== Drosophila melanogaster RpS5a – Small ribosomal subunit protein uS7A ==

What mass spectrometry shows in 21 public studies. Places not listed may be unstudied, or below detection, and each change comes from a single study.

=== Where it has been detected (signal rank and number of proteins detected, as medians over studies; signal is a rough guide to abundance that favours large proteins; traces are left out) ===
testis	rank 310 of 5700 (1 study)
male accessory gland	rank 170 of 1500 (1 study)
head	rank 310 of 4600 (4 studies, 180 to 670)
flight muscle	rank 240 of 2200 (1 study)
S2R+ cells	rank 460 of 4200 (1 study)
midgut	rank 340 of 1900 (2 studies, 130 to 550)
larva	rank 560 of 5100 (2 studies, 520 to 600)
whole body	rank 450 of 3100 (3 studies, 320 to 560)
female reproductive tract	rank 450 of 1700 (1 study)
prepupa	rank 960 of 6900 (1 study)
trachea	rank 360 of 700 (1 study)

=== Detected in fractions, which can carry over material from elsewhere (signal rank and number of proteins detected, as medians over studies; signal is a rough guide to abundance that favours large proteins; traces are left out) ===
Kc167 cells, nucleus	rank 48 of 3600 (1 study)
embryo, nucleus	rank 78 of 3600 (1 study)
brain, mitochondria	rank 590 of 2000 (1 study)

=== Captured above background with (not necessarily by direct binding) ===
NTAP-Ph pull-down vs mock pull-down, in anti-protein A pull-downs from cryo-milled Drosophila melanogaster embryos: 2.8-fold (n=3)
ER BirA*G3-ER vs cytosolic V5-TurboID labeling, in NeutrAvidin pull-downs of biotinylated proteins from fat body of Drosophila melanogaster larvae 0 h after wing imaginal disc ablation: 2.4-fold (n=3)
Sickie co-immunoprecipitation vs mCherry control, in co-immunoprecipitates from Drosophila melanogaster tissue: quantified only in Sickie pull-down (n=3)

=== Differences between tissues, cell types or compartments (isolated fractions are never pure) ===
jump muscle vs flight muscle, in Drosophila melanogaster: 1.9-fold lower (n=2)